# Serine/threonine-protein kinase PBL36 (PBL36), Arabidopsis thaliana

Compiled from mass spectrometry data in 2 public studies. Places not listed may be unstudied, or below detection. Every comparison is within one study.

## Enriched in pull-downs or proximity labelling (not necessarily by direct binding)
CASP1-TurboID vs cytosolic TurboID — streptavidin pull-downs from roots of Arabidopsis thaliana seedlings fed biotin — 7.9× (n=3)

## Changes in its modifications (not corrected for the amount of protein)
S452 and/or S460 phosphorylation (F4J0D2): phosphate vs phosphate-starved — Arabidopsis thaliana suspension cell cultures — 4.8× higher (n=4)
S452 and/or S460 phosphorylation (F4J0D2): phosphite vs phosphate-starved — Arabidopsis thaliana suspension cell cultures — 4× higher (n=3)